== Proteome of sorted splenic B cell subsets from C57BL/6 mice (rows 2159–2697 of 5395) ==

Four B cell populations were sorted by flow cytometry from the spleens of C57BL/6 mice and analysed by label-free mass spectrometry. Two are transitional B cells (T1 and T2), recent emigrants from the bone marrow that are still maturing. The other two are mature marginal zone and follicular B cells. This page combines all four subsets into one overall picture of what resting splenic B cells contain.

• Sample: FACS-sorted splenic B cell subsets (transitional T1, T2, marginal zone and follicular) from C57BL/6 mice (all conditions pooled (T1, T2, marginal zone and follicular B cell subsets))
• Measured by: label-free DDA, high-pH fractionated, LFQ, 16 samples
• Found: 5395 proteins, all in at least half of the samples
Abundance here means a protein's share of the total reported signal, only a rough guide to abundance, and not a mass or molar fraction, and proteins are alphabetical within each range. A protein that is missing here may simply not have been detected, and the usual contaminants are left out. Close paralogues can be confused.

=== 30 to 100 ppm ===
Gene name	Protein
Aarsd1	Alanyl-tRNA editing protein Aarsd1
Abcd1	ATP-binding cassette sub-family D member 1
Abcf3	ATP-binding cassette sub-family F member 3
Abhd12	Lysophosphatidylserine lipase ABHD12
Abraxas2	BRISC complex subunit Abraxas 2
Acaca	Acetyl-CoA carboxylase 1
Acbd3	Golgi resident protein GCP60
Acot13	Acyl-coenzyme A thioesterase 13
Acp1	Low molecular weight phosphotyrosine protein phosphatase
Actr10	Actin-related protein 10
Actr1b	Beta-centractin
Acy1	Aminoacylase-1
Ada	Adenosine deaminase
Adar	Double-stranded RNA-specific adenosine deaminase
Akap8l	A-kinase anchor protein 8-like
Akna	Microtubule organization protein AKNA
Akt1	RAC-alpha serine/threonine-protein kinase
Anapc1	Anaphase-promoting complex subunit 1
Anapc5	Anaphase-promoting complex subunit 5
Angel2	Protein angel homolog 2
Ap3m1	AP-3 complex subunit mu-1
Ap5b1	AP-5 complex subunit beta-1
Apaf1	Apoptotic protease-activating factor 1
Appl1	DCC-interacting protein 13-alpha
Araf	Serine/threonine-protein kinase A-Raf
Arf5	ADP-ribosylation factor 5
Arfgap1	ADP-ribosylation factor GTPase-activating protein 1
Arfip1	Arfaptin-1
Arglu1	Arginine and glutamate-rich protein 1
Arhgef7	Rho guanine nucleotide exchange factor 7
Arid2	AT-rich interactive domain-containing protein 2
Arid4a	AT-rich interactive domain-containing protein 4A
Armc8	Armadillo repeat-containing protein 8
Arpp19	cAMP-regulated phosphoprotein 19
Asl	Argininosuccinate lyase
Aspscr1	Tether containing UBX domain for GLUT4
Atad2	ATPase family AAA domain-containing protein 2
Atf7ip	Activating transcription factor 7-interacting protein 1
Atm	Serine-protein kinase ATM
Atox1	Copper transport protein ATOX1
Atp6v0c	V-type proton ATPase 16 kDa proteolipid subunit c
Atp6v0d1	V-type proton ATPase subunit d 1
Bag5	BAG family molecular chaperone regulator 5
Bccip	BRCA2 and CDKN1A-interacting protein
Bcl10	B-cell lymphoma/leukemia 10
Bdh1	D-beta-hydroxybutyrate dehydrogenase, mitochondrial
Bles03	UPF0696 protein C11orf68 homolog
Bms1	BMS1 homolog, ribosome assembly protein (Yeast)
Bnip1	Vesicle transport protein SEC20
Bphl	Serine hydrolase BPHL
Brcc3	Lys-63-specific deubiquitinase BRCC36
Brd3	Bromodomain-containing protein 3
Bud23	18S rRNA (guanine-N(7))-methyltransferase
Bysl	Bystin
Cars1	Cysteine--tRNA ligase, cytoplasmic
Casp6	Caspase-6
Cbl	E3 ubiquitin-protein ligase CBL
Cbx8	Chromobox protein homolog 8
Ccdc124	Coiled-coil domain-containing protein 124
Ccdc22	Coiled-coil domain-containing protein 22
Ccdc25	Coiled-coil domain-containing protein 25
Ccdc50	Coiled-coil domain-containing protein 50
Ccdc93	Coiled-coil domain-containing protein 93
Ccnt1	Cyclin-T1
Cd19	B-lymphocyte antigen CD19
Cd2bp2	CD2 antigen cytoplasmic tail-binding protein 2
Cd40	Tumor necrosis factor receptor superfamily member 5
Cd72	B-cell differentiation antigen CD72
Cd82	CD82 antigen
Cdk2	Cyclin-dependent kinase 2
Cdk5rap2	CDK5 regulatory subunit-associated protein 2
Cdk5rap3	CDK5 regulatory subunit-associated protein 3
Cep170	Centrosomal protein of 170 kDa
Cep250	Centrosome-associated protein CEP250
Cetn2	Centrin-2
Chlsn	Cholesin
Chmp1a	Charged multivesicular body protein 1a
Cisd3	CDGSH iron-sulfur domain-containing protein 3, mitochondrial
Cnot2	CCR4-NOT transcription complex subunit 2
Cnot3	CCR4-NOT transcription complex subunit 3
Cntrl	Centriolin
Copz1	Coatomer subunit zeta-1
Cox5a	Cytochrome c oxidase subunit 5A, mitochondrial
Cpm	Carboxypeptidase M
Cpsf4	Cleavage and polyadenylation specificity factor subunit 4
Cpsf7	Cleavage and polyadenylation specificity factor subunit 7
Cr1l	Complement component receptor 1-like protein
Crebbp	Histone lysine acetyltransferase CREBBP
Cryzl1	Quinone oxidoreductase-like protein 1
Cul2	Cullin-2
Cwc15	Spliceosome-associated protein CWC15 homolog
Cwc27	Spliceosome-associated protein CWC27 homolog
Cyb5b	Cytochrome b5 type B
D8Ertd738e	Leydig cell tumor 10 kDa protein homolog
Dap3	Small ribosomal subunit protein mS29
Dbr1	Lariat debranching enzyme
Dcaf1	DDB1- and CUL4-associated factor 1
Dcaf8	DDB1- and CUL4-associated factor 8
Dctn3	Dynactin subunit 3
Dctn4	Dynactin subunit 4
Ddx24	ATP-dependent RNA helicase DDX24
Ddx31	ATP-dependent DNA helicase DDX31
Ddx52	Probable ATP-dependent RNA helicase DDX52
Ddx55	ATP-dependent RNA helicase DDX55
Ddx56	Probable ATP-dependent RNA helicase DDX56
Denr	Density-regulated protein
Dgkz	Diacylglycerol kinase zeta
Dhcr7	7-dehydrocholesterol reductase
Dhrs1	Dehydrogenase/reductase SDR family member 1
Dhx29	ATP-dependent RNA helicase DHX29
Diablo	Diablo IAP-binding mitochondrial protein
Dis3l2	DIS3-like exonuclease 2
Dnaja3	DnaJ homolog subfamily A member 3, mitochondrial
Dnajc3	DnaJ homolog subfamily C member 3
Dstn	Destrin
Dtx3l	E3 ubiquitin-protein ligase DTX3L
Dtymk	Thymidylate kinase
Ech1	Delta(3,5)-Delta(2,4)-dienoyl-CoA isomerase, mitochondrial
Edc3	Enhancer of mRNA-decapping protein 3
Eef1e1	Eukaryotic translation elongation factor 1 epsilon-1
Efl1	Elongation factor-like GTPase 1
Eloa	Elongin-A
Elp3	Elongator complex protein 3
Eny2	Transcription and mRNA export factor ENY2
Ets1	Protein C-ets-1
Fam114a2	Protein FAM114A2
Fam136a	Protein FAM136A
Fam32a	Protein FAM32A
Fam3c	Protein FAM3C
Fam76b	Protein FAM76B
Far1	Fatty acyl-CoA reductase 1
Fcgr2	Low affinity immunoglobulin gamma Fc region receptor II
Fchsd2	F-BAR and double SH3 domains protein 2
Fgfr1op2	FGFR1 oncogene partner 2 homolog
Fhod1	FH1/FH2 domain-containing protein 1
Filip1l	Filamin A-interacting protein 1-like
Fmr1	Fragile X messenger ribonucleoprotein 1
Foxo1	Forkhead box protein O1
Ftsj3	pre-rRNA 2'-O-ribose RNA methyltransferase FTSJ3
Fubp3	Far upstream element (FUSE) binding protein 3
G3bp2	Ras GTPase-activating protein-binding protein 2
Galk2	N-acetylgalactosamine kinase
Galnt1	Polypeptide N-acetylgalactosaminyltransferase 1
Gbp2	Guanylate-binding protein 2
Gemin5	Gem-associated protein 5
Gfm1	Elongation factor G, mitochondrial
Ggct	Gamma-glutamylcyclotransferase
Gimap5	GTPase IMAP family member 5
Gmds	GDP-mannose 4,6 dehydratase
Gmeb1	Glucocorticoid modulatory element-binding protein 1
Gmppa	Mannose-1-phosphate guanylyltransferase regulatory subunit alpha
Gnas	Guanine nucleotide-binding protein G(s) subunit alpha isoforms short
Gnl2	Nucleolar GTP-binding protein 2
Gns	N-acetylglucosamine-6-sulfatase
Golga2	Golgin subfamily A member 2
Golga5	Golgin subfamily A member 5
Golgb1	Golgin B1
Gorasp2	Golgi reassembly-stacking protein 2
Grap	GRB2-related adapter protein
Grap2	GRB2-related adaptor protein 2
Gsk3a	Glycogen synthase kinase-3 alpha
Gsk3b	Glycogen synthase kinase-3 beta
Gtf3c2	General transcription factor 3C polypeptide 2
Hars2	Histidine--tRNA ligase, mitochondrial
Hdhd2	Haloacid dehalogenase-like hydrolase domain-containing protein 2
Heatr5b	HEAT repeat-containing protein 5B
Heatr6	HEAT repeat-containing protein 6
Hectd1	E3 ubiquitin-protein ligase HECTD1
Helb	DNA helicase B
Hexim1	Protein HEXIM1
Hivep2	Transcription factor HIVEP2
Hsd17b8	(3R)-3-hydroxyacyl-CoA dehydrogenase
Hsdl2	Hydroxysteroid dehydrogenase-like protein 2
Hspbp1	Hsp70-binding protein 1
Idi1	Isopentenyl-diphosphate Delta-isomerase 1
Igbp1	Immunoglobulin-binding protein 1
Ikbkg	NF-kappa-B essential modulator
Ints10	Integrator complex subunit 10
IntS13	Integrator complex subunit 13
Ints5	Integrator complex subunit 5
Ints6	Integrator complex subunit 6
Ints9	Integrator complex subunit 9
Iqsec1	IQ motif and SEC7 domain-containing protein 1
Irak4	Interleukin-1 receptor-associated kinase 4
Irf2	Interferon regulatory factor 2
Irf3	Interferon regulatory factor 3
Irf4	Interferon regulatory factor 4
Isg15	Ubiquitin-like protein ISG15
Isoc2a	Isochorismatase domain-containing protein 2A
Isy1	Pre-mRNA-splicing factor ISY1 homolog
Itprip	Inositol 1,4,5-trisphosphate receptor-interacting protein
Kat6a	Histone acetyltransferase KAT6A
Kat7	Histone acetyltransferase KAT7
Kat8	Histone acetyltransferase KAT8
Kbtbd11	Kelch repeat and BTB domain-containing protein 11
Kif1b	Kinesin-like protein KIF1B
Kif2a	Kinesin-like protein KIF2A
Klc1	Kinesin light chain 1
Klhl14	Kelch-like protein 14
Kpna4	Importin subunit alpha-3
Lamp2	Lysosome-associated membrane glycoprotein 2
Lamtor1	Ragulator complex protein LAMTOR1
Lancl1	Glutathione S-transferase LANCL1
Lancl2	LanC-like protein 2
Las1l	Ribosomal biogenesis protein LAS1L
Lemd3	Inner nuclear membrane protein Man1
Lig1	DNA ligase 1
Lig3	DNA ligase 3
Lipe	Hormone-sensitive lipase
Lman1	Protein ERGIC-53
Lrch3	DISP complex protein LRCH3
Lrrc40	Leucine-rich repeat-containing protein 40
Luc7l	Putative RNA-binding protein Luc7-like 1
Lyar	Cell growth-regulating nucleolar protein
Lypla1	Acyl-protein thioesterase 1
Magt1	Dolichyl-diphosphooligosaccharide--protein glycosyltransferase subunit MAGT1
Man1a1	Mannosyl-oligosaccharide 1,2-alpha-mannosidase IA
Man2c1	Alpha-mannosidase 2C1
Map2k4	Dual specificity mitogen-activated protein kinase kinase 4
Map4k2	Mitogen-activated protein kinase kinase kinase kinase 2
Mapk3	Mitogen-activated protein kinase 3
Mapkapk2	MAP kinase-activated protein kinase 2
Mapre2	Microtubule-associated protein RP/EB family member 2
Mavs	Mitochondrial antiviral-signaling protein
Mbd3	Methyl-CpG-binding domain protein 3
Mboat7	Membrane-bound acylglycerophosphatidylinositol O-acyltransferase MBOAT7
Mccc2	Methylcrotonoyl-CoA carboxylase beta chain, mitochondrial
Mdp1	Magnesium-dependent phosphatase 1
Mecr	Enoyl-[acyl-carrier-protein] reductase, mitochondrial
Men1	Menin
Mepce	7SK snRNA methylphosphate capping enzyme
Mesd	LRP chaperone MESD
Metap1	Methionine aminopeptidase 1
Mettl16	RNA N(6)-adenosine-methyltransferase METTL16
Mgat1	Alpha-1,3-mannosyl-glycoprotein 2-beta-N-acetylglucosaminyltransferase
Mia2	Melanoma inhibitory activity protein 2
Mia3	Transport and Golgi organization protein 1 homolog
Mios	GATOR2 complex protein MIOS
Mms19	MMS19 nucleotide excision repair protein homolog
Mob4	MOB-like protein phocein
Mon2	Protein MON2 homolog
Mpdu1	Mannose-P-dolichol utilization defect 1 protein
Mphosph10	U3 small nucleolar ribonucleoprotein protein MPP10
Mre11	Double-strand break repair protein MRE11
Mrpl37	Large ribosomal subunit protein mL37
Mrpl39	Large ribosomal subunit protein mL39
Mrpl41	Large ribosomal subunit protein mL41
Mrps22	Small ribosomal subunit protein mS22
Mrps27	Small ribosomal subunit protein mS27
Mtmr3	Phosphatidylinositol-3,5-bisphosphate 3-phosphatase MTMR3
Mtor	Serine/threonine-protein kinase mTOR
Mtpap	Poly(A) RNA polymerase, mitochondrial
Mtss1	Protein MTSS 1
Mtx1	Metaxin-1
Mycbp	c-Myc-binding protein
Mycbp2	E3 ubiquitin-protein ligase MYCBP2
Mydgf	Myeloid-derived growth factor
Myl12a	Myosin, light chain 12A, regulatory, non-sarcomeric
Myo9b	Unconventional myosin-IXb
Naa10	N-alpha-acetyltransferase 10
Napg	Gamma-soluble NSF attachment protein
Nat2	Arylamine N-acetyltransferase 2
Ncbp2	Nuclear cap-binding protein subunit 2
Nceh1	Neutral cholesterol ester hydrolase 1
Ncoa3	Nuclear receptor coactivator 3
Ncstn	Nicastrin
Ndufa2	NADH dehydrogenase [ubiquinone] 1 alpha subcomplex subunit 2
Ndufa7	NADH dehydrogenase [ubiquinone] 1 alpha subcomplex subunit 7
Ndufb11	NADH dehydrogenase [ubiquinone] 1 beta subcomplex subunit 11, mitochondrial
Ndufb3	NADH dehydrogenase [ubiquinone] 1 beta subcomplex subunit 3
Ndufb6	NADH dehydrogenase [ubiquinone] 1 beta subcomplex subunit 6
Ndufc2	NADH dehydrogenase [ubiquinone] 1 subunit C2
Nedd4	E3 ubiquitin-protein ligase NEDD4
Nemf	Ribosome quality control complex subunit NEMF
Nfatc1	Nuclear factor of activated T-cells, cytoplasmic 1
Nfatc2ip	NFATC2-interacting protein
Nfs1	Cysteine desulfurase
Nfyc	Nuclear transcription factor Y subunit gamma
Nhlrc2	NHL repeat-containing protein 2
Nif3l1	NIF3-like protein 1
Nifk	MKI67 FHA domain-interacting nucleolar phosphoprotein
Nipsnap1	Protein NipSnap homolog 1
Nit1	Deaminated glutathione amidase
Noc4l	Nucleolar complex protein 4 homolog
Nol10	Nucleolar protein 10
Nol6	Nucleolar protein 6
Nol7	U3 small nucleolar RNA-associated protein NOL7
Nr2c2	Nuclear receptor subfamily 2 group C member 2
Nr3c1	Glucocorticoid receptor
Nsmce3	Non-structural maintenance of chromosomes element 3 homolog
Nt5c3b	7-methylguanosine phosphate-specific 5'-nucleotidase
Nt5dc1	5'-nucleotidase domain-containing protein 1
Nucb2	Nucleobindin-2
Nudcd1	NudC domain-containing protein 1
Nudt16	U8 snoRNA-decapping enzyme
Nup35	Nucleoporin NUP35
Nup58	Nucleoporin p58/p45
Oard1	ADP-ribose glycohydrolase OARD1
Otulin	Ubiquitin thioesterase otulin
P01631	Ig kappa chain V-II region 26-10
P01638	Ig kappa chain V-V region L6
P01645	Ig kappa chain V-V region HP 93G7
Pabpc4	Polyadenylate-binding protein
Pak1ip1	p21-activated protein kinase-interacting protein 1
Papss1	Bifunctional 3'-phosphoadenosine 5'-phosphosulfate synthase 1
Parp2	Poly [ADP-ribose] polymerase 2
Parp9	Protein mono-ADP-ribosyltransferase PARP9
Pcf11	Pre-mRNA cleavage complex 2 protein Pcf11
Pcid2	PCI domain-containing protein 2
Pcyox1	Prenylcysteine oxidase 1
Pdcl3	Phosducin-like protein 3
Pdhx	Pyruvate dehydrogenase protein X component, mitochondrial
Pdk3	[Pyruvate dehydrogenase (acetyl-transferring)] kinase isozyme 3, mitochondrial
Pfdn1	Prefoldin subunit 1
Pfdn6	Prefoldin subunit 6
Pfkfb3	6-phosphofructo-2-kinase/fructose-2,6-biphosphatase 3
Pgam5	Serine/threonine-protein phosphatase PGAM5, mitochondrial
Pgm3	Phosphoacetylglucosamine mutase
Pgrmc1	Membrane-associated progesterone receptor component 1
Pigt	GPI-anchor transamidase component PIGT
Pin1	Peptidyl-prolyl cis-trans isomerase NIMA-interacting 1
Pin4	Peptidyl-prolyl cis-trans isomerase NIMA-interacting 4
Plekhf2	Pleckstrin homology domain-containing family F member 2
Pola1	DNA polymerase alpha catalytic subunit
Polb	DNA polymerase beta
Polr2h	DNA-directed RNA polymerases I, II, and III subunit RPABC3
Pou2f2	POU domain, class 2, transcription factor 2
Ppat	Amidophosphoribosyltransferase
Ppif	Peptidyl-prolyl cis-trans isomerase F, mitochondrial
Ppox	Protoporphyrinogen oxidase
Ppp1cc	Serine/threonine-protein phosphatase PP1-gamma catalytic subunit
Ppp1r10	Serine/threonine-protein phosphatase 1 regulatory subunit 10
Ppp3cb	Serine/threonine-protein phosphatase 2B catalytic subunit beta isoform
Ppp3r1	Calcineurin subunit B type 1
Ppp4r1	Serine/threonine-protein phosphatase 4 regulatory subunit 1
Prex1	Phosphatidylinositol 3,4,5-trisphosphate-dependent Rac exchanger 1 protein
Prkdc	DNA-dependent protein kinase catalytic subunit
Prorsd1	Prolyl-tRNA synthetase associated domain-containing protein 1
Prr14	Proline-rich protein 14
Prrc1	Protein PRRC1
Prrc2a	Protein PRRC2A
Prxl2a	Peroxiredoxin-like 2A
Psap	Prosaposin
Psd4	PH and SEC7 domain-containing protein 4
Psme3ip1	PSME3-interacting protein
Ptcd3	Small ribosomal subunit protein mS39
Ptges2	Prostaglandin E synthase 2
Ptp4a2	Protein tyrosine phosphatase type IVA 2
Ptpn23	Tyrosine-protein phosphatase non-receptor type 23
Pxn	Paxillin
Q3TQI7	Splicing factor C9orf78 homolog
Q6PIU9	Uncharacterized protein FLJ45252 homolog
Rab35	Ras-related protein Rab-35
Rab5a	Ras-related protein Rab-5A
Rad23a	UV excision repair protein RAD23 homolog A
Rap1a	Ras-related protein Rap-1A
Rbm19	Probable RNA-binding protein 19
Rbm5	RNA-binding protein 5
Rbmx	RNA-binding motif protein, X chromosome
Rcn2	Reticulocalbin-2
Rcor1	REST corepressor 1
Rdh14	Retinol dehydrogenase 14
Rexo4	RNA exonuclease 4
Rhof	Rho-related GTP-binding protein RhoF
Rhot1	Mitochondrial Rho GTPase 1
Rida	2-iminobutanoate/2-iminopropanoate deaminase
Rin3	Ras and Rab interactor 3
Ring1	E3 ubiquitin-protein ligase RING1
Rmc1	Regulator of MON1-CCZ1 complex
Rnaseh2b	Ribonuclease H2 subunit B
Rngtt	mRNA-capping enzyme
Rock2	Rho-associated protein kinase 2
Rpap3	RNA polymerase II-associated protein 3
Rps6ka4	Ribosomal protein S6 kinase alpha-4
Rras2	Ras-related protein R-Ras2
Rrm1	Ribonucleoside-diphosphate reductase large subunit
Rrp1	Ribosomal RNA processing protein 1 homolog A
Rrp1b	Ribosomal RNA processing protein 1 homolog B
Rsu1	Ras suppressor protein 1
Runx1	Runt-related transcription factor 1
Sap130	Histone deacetylase complex subunit SAP130
Sap30bp	SAP30-binding protein
Sar1b	Small COPII coat GTPase SAR1B
Sars2	Serine--tRNA ligase, mitochondrial
Sbf1	Myotubularin-related protein 5
Scrn2	Secernin-2
Scyl2	SCY1-like protein 2
Sdf2l1	Stromal cell-derived factor 2-like protein 1
Sdhc	Succinate dehydrogenase cytochrome b560 subunit, mitochondrial
Sec11c	Signal peptidase complex catalytic subunit SEC11C
Sec16a	Protein transport protein Sec16A
Sec23a	Protein transport protein Sec23A
Sec62	Translocation protein SEC62
Setd1a	Histone-lysine N-methyltransferase SETD1A
Setd2	Histone-lysine N-methyltransferase SETD2
Sfswap	Splicing factor, suppressor of white-apricot homolog
Sh2d3c	SH2 domain-containing protein 3C
Sh3gl1	Endophilin-A2
Siglec10	Sialic acid-binding Ig-like lectin 10
Skic2	Superkiller complex protein 2
Skic3	Superkiller complex protein 3
Slc25a13	Electrogenic aspartate/glutamate antiporter SLC25A13, mitochondrial
Slk	STE20-like serine/threonine-protein kinase
Smap	Small acidic protein
Smg1	Serine/threonine-protein kinase SMG1
Snap23	Synaptosomal-associated protein 23
Snx20	Sorting nexin-20
Snx27	Sorting nexin-27
Snx4	Sorting nexin-4
Sp1	Transcription factor Sp1
Sp3	Transcription factor Sp3
Spag7	Sperm-associated antigen 7
Spr	Sepiapterin reductase
Srcap	Snf2-related CREBBP activator protein
Srp9	Signal recognition particle 9 kDa protein
Srpra	Signal recognition particle receptor subunit alpha
Stat4	Signal transducer and activator of transcription 4
Stat5b	Signal transducer and activator of transcription 5B
Strn3	Striatin-3
Strn4	Striatin-4
Sts	Steryl-sulfatase
Sugp1	SURP and G-patch domain-containing protein 1
Supv3l1	ATP-dependent RNA helicase SUPV3L1, mitochondrial
Suz12	Polycomb protein Suz12
Syap1	Synapse-associated protein 1
Syf2	Pre-mRNA-splicing factor SYF2
Synrg	Synergin gamma
Syvn1	E3 ubiquitin-protein ligase synoviolin
Taf4	TATA-box binding protein associated factor 4
Tars2	Threonine--tRNA ligase, mitochondrial
Tasor	Protein TASOR
Tbc1d5	TBC1 domain family member 5
Tbk1	Serine/threonine-protein kinase TBK1
Tbrg4	FAST kinase domain-containing protein 4
Thap11	THAP domain-containing protein 11
Thoc6	THO complex subunit 6 homolog
Timm9	Mitochondrial import inner membrane translocase subunit Tim9
Tle3	Transducin-like enhancer protein 3
Tmed5	Transmembrane emp24 domain-containing protein 5
Tmem33	Transmembrane protein 33
Tnfaip8	Tumor necrosis factor alpha-induced protein 8
Tor3a	Torsin-3A
Tradd	Tumor necrosis factor receptor type 1-associated DEATH domain protein
Trappc11	Trafficking protein particle complex subunit 11
Trappc8	Trafficking protein particle complex 8
Trex1	Three-prime repair exonuclease 1
Trim34a	E3 ubiquitin-protein ligase TRIM34A
Trmt10c	tRNA methyltransferase 10 homolog C
Trmt1l	tRNA (guanine(27)-N(2))-dimethyltransferase
Trmt6	tRNA (adenine(58)-N(1))-methyltransferase non-catalytic subunit TRM6
Tsc22d4	TSC22 domain family protein 4
Tubgcp2	Gamma-tubulin complex component 2
Tubgcp3	Gamma-tubulin complex component 3
Tut1	Speckle targeted PIP5K1A-regulated poly(A) polymerase
Txndc12	Thioredoxin domain-containing protein 12
Txnrd2	Thioredoxin reductase 2, mitochondrial
Uba3	NEDD8-activating enzyme E1 catalytic subunit
Ube2h	Ubiquitin-conjugating enzyme E2 H
Ube2v1	Ubiquitin-conjugating enzyme E2 variant 1
Ube2z	Ubiquitin-conjugating enzyme E2 Z
Ube4a	Ubiquitin conjugation factor E4 A
Ubqln2	Ubiquilin-2
Uchl1	Ubiquitin carboxyl-terminal hydrolase isozyme L1
Uck1	Uridine-cytidine kinase 1
Uckl1	Uridine-cytidine kinase-like 1
Ufc1	Ubiquitin-fold modifier-conjugating enzyme 1
Ufd1	Ubiquitin recognition factor in ER-associated degradation protein 1
Ufm1	Ubiquitin-fold modifier 1
Unc45a	Protein unc-45 homolog A
Upf2	Regulator of nonsense transcripts 2
Urb1	Nucleolar pre-ribosomal-associated protein 1
Urb2	URB2 ribosome biogenesis 2 homolog (S. cerevisiae)
Usp19	Ubiquitin carboxyl-terminal hydrolase 19
Usp3	Ubiquitin carboxyl-terminal hydrolase 3
Usp47	Ubiquitin carboxyl-terminal hydrolase 47
Utp11	Probable U3 small nucleolar RNA-associated protein 11
Utp4	U3 small nucleolar RNA-associated protein 4 homolog
Uvrag	UV radiation resistance-associated protein
Vamp8	Vesicle-associated membrane protein 8
Vezf1	Vascular endothelial zinc finger 1
Vps13a	Intermembrane lipid transfer protein VPS13A
Vps13c	Intermembrane lipid transfer protein VPS13C
Vps18	Vacuolar protein sorting-associated protein 18 homolog
Vps33a	Vacuolar protein sorting-associated protein 33A
Vps33b	Vacuolar protein sorting-associated protein 33B
Vta1	Vacuolar protein sorting-associated protein VTA1 homolog
Vti1b	Vesicle transport through interaction with t-SNAREs homolog 1B
Vwa8	von Willebrand factor A domain-containing protein 8
Wac	WW domain-containing adapter protein with coiled-coil
Wapl	Wings apart-like protein homolog
Washc4	WASH complex subunit 4
Wdr26	WD repeat-containing protein 26
Wdr44	WD repeat-containing protein 44
Wdr76	WD repeat-containing protein 76
Wdr91	WD repeat-containing protein 91
Wtap	Pre-mRNA-splicing regulator WTAP
Xpo4	Exportin-4
Xrcc1	DNA repair protein XRCC1
Xrn1	5'-3' exoribonuclease 1
Yme1l1	ATP-dependent zinc metalloprotease YME1L1
Ythdf3	YTH domain-containing family protein 3
Zfp62	Zinc finger protein 62
Znf148	Zinc finger protein 148
Znf622	Cytoplasmic 60S subunit biogenesis factor ZNF622
Znf830	Zinc finger protein 830
Zpr1	Zinc finger protein ZPR1
Zzef1	Zinc finger ZZ-type and EF-hand domain-containing protein 1

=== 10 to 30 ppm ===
Symbol	Name
Aacs	Acetoacetyl-CoA synthetase
Becn1	Beclin-1
Cd36	Platelet glycoprotein 4
Cmtm7	CKLF-like MARVEL transmembrane domain-containing protein 7
Cnpy4	Protein canopy homolog 4
Comt	Catechol O-methyltransferase
Crebrf	CREB3 regulatory factor
Cxxc1	CXXC-type zinc finger protein 1
Cyria	CYFIP-related Rac1 interactor A
Eif2d	Eukaryotic translation initiation factor 2D
Emc2	ER membrane protein complex subunit 2
Fto	Alpha-ketoglutarate-dependent dioxygenase FTO
Gcc2	GRIP and coiled-coil domain-containing protein 2
Gmeb2	Glucocorticoid modulatory element-binding protein 2
Htt	Huntingtin
Mta1	Metastasis-associated protein MTA1
Nbas	Neuroblastoma amplified sequence
Noc2l	Nucleolar complex protein 2 homolog
Pag1	Phosphoprotein associated with glycosphingolipid-enriched microdomains 1
Parg	Poly(ADP-ribose) glycohydrolase
Plcl2	Inactive phospholipase C-like protein 2
Pts	6-pyruvoyl tetrahydrobiopterin synthase
Pus10	tRNA pseudouridine synthase Pus10
Rgs14	Regulator of G-protein signaling 14
Rnf31	E3 ubiquitin-protein ligase RNF31
S100a11	Protein S100-A11
Sdad1	Protein SDA1 homolog
Serf2	Small EDRK-rich factor 2
Slc15a4	Solute carrier family 15 member 4
Tbc1d9b	TBC1 domain family member 9B
Urod	Uroporphyrinogen decarboxylase
Wdr37	WD repeat-containing protein 37